**Cystatin domain-containing protein (Stfa2l3), Rattus norvegicus**

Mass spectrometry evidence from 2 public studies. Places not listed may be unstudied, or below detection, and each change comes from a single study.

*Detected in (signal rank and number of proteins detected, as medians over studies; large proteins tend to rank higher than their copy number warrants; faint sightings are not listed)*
  cultured neuronal cells | #1100 of 6300 (1 study)
  lung | #2400 of 5100 (1 study)

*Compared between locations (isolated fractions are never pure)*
  Rattus norvegicus; lung vs kidney: quantified only in lung (n=4)